**EBF2 – Transcription factor COE2, Homo sapiens [Q9HAK2]**

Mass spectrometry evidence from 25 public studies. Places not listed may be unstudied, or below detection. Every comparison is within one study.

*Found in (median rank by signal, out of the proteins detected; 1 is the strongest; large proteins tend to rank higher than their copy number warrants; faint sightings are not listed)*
• skeletal muscle myotubes; rank 910 of 3600 (1 study)
• tonsil; rank 1700 of 5000 (1 study)
• HPDE cells; rank 1600 of 2500 (1 study)
• mesenchymal stem cells; rank 2200 of 4800 (2 studies, 990 to 3500)
• skin; rank 1900 of 3000 (1 study)
• induced neurons; rank 3100 of 6800 (2 studies, 2700 to 3500)
• UPMD2 cells; rank 2100 of 3200 (1 study)
• iPSC-derived neurons; rank 3100 of 6100 (2 studies, 2600 to 3500)
• Mast97 cells; rank 4000 of 8700 (1 study)
• MAST109 cells; rank 4300 of 8700 (1 study)
• soleus muscle; rank 3900 of 5800 (1 study)
• BE(2)-C cells; rank 4400 of 7400 (1 study)
• HEK293T cells; rank 4700 of 8200 (2 studies, 2700 to 6700)
• HEK293 cells; rank 5100 of 8700 (1 study)
• medulloblastoma; rank 4700 of 7200 (1 study)
• SH-SY5Y cells; rank 4800 of 7500 (1 study)
• KCNR cells; rank 5400 of 8700 (1 study)

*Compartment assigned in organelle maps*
• nucleus; iNeurons

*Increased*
• day 1 vs day 0 of neuronal differentiation [H9 human embryonic stem cells differentiating into induced neurons by NGN2 induction]: 3.3-fold (n=2)
• day 2 vs day 0 of neuronal differentiation [H9 human embryonic stem cells differentiating into induced neurons by NGN2 induction]: 3.4-fold (n=2)
• day 4 vs day 0 of neuronal differentiation [H9 human embryonic stem cells differentiating into induced neurons by NGN2 induction]: 3.7-fold (n=2)
• day 6 vs day 0 of neuronal differentiation [H9 human embryonic stem cells differentiating into induced neurons by NGN2 induction]: 6.7-fold (n=2); this study has 3 more such comparisons
• day 7 of neuronal induction vs undifferentiated iPSCs [human iPSC-derived cells carrying doxycycline-inducible NGN2, cultured feeder-free]: quantified only in Day 7 neurons (n=3)
• day 14 of neuronal induction vs undifferentiated iPSCs [human iPSC-derived cells carrying doxycycline-inducible NGN2, cultured feeder-free]: quantified only in Day 14 neurons (n=3)
• day 3 of neuronal differentiation vs undifferentiated iPSCs [human KOLF2.1J iPSCs differentiated into neurons in culture]: quantified only in day 3 (n=5)
• day 7 of neuronal differentiation vs undifferentiated iPSCs [human KOLF2.1J iPSCs differentiated into neurons in culture]: quantified only in day 7 (n=5)
• day 10 of neuronal differentiation vs undifferentiated iPSCs [human KOLF2.1J iPSCs differentiated into neurons in culture]: quantified only in day 10 (n=5)
• day 14 of neuronal differentiation vs undifferentiated iPSCs [human KOLF2.1J iPSCs differentiated into neurons in culture]: quantified only in day 14 (n=5)
• day 21 of neuronal differentiation vs undifferentiated iPSCs [human KOLF2.1J iPSCs differentiated into neurons in culture]: quantified only in day 21 (n=5)
• day 1 vs day 0 of doxycycline-induced NGN3 differentiation [human NGN3-inducible iPSC-derived neurons (NGN3m line) differentiated in culture]: quantified only in Day 1 (n=3)
• day 3 vs day 0 of doxycycline-induced NGN3 differentiation [human NGN3-inducible iPSC-derived neurons (NGN3m line) differentiated in culture]: quantified only in Day 3 (n=3)
• day 5 vs day 0 of doxycycline-induced NGN3 differentiation [human NGN3-inducible iPSC-derived neurons (NGN3m line) differentiated in culture]: quantified only in Day 5 (n=3)
• day 3 vs day 0 of neuronal induction, 2D culture [human ReNcell neural stem cells differentiated into neurons]: 3-fold (n=2)
• day 18 vs day 0 of neuronal induction, 3D culture [human ReNcell neural stem cells differentiated into neurons]: 1.7-fold (n=2)

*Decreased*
• pro-fibrotic conditions (no bFGF, higher seeding density) vs control (bFGF) [decellularized extracellular matrix deposited by iPSC-derived cardiac fibroblasts]: 4.4-fold (n=3)
• fragile X syndrome vs control [neurons differentiated from human pluripotent stem cells]: 1.6-fold (n=4)

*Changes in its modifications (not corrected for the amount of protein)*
• S553 phosphorylation (Q9HAK2): 10% serum (10 min) vs untreated [human cardiac myocytes (HCM) in culture]: 1.5-fold lower (n=4)
• T155 phosphorylation (Q9HAK2): 10% serum (10 min) vs untreated [human HaCaT cells]: 2-fold higher (n=4)
• Y403 tyrosine phosphorylation (Q9HAK2): CSK inhibitor (120 min) vs DMSO [human DOHH2 B-cell lymphoma cells]: 1.7-fold lower (n=3)